# Mycolicibacterium smegmatis bfrB, Ferritin BfrB [A0R647]

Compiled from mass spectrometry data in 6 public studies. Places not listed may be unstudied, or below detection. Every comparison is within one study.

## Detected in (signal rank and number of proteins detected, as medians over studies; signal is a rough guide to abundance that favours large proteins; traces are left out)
cultured cells — no. 640 of 3200 (6 studies, 310 to 1800)

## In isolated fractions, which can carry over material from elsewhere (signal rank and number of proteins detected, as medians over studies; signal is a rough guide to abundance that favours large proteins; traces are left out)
cultured cells, ribosomes — no. 180 of 3100 (1 study)

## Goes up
heat shock 45 °C for 3 h vs 37 °C, wild type — Mycolicibacterium smegmatis MC2 155 cultures grown in 7H9 medium — 2.6-fold (n=3)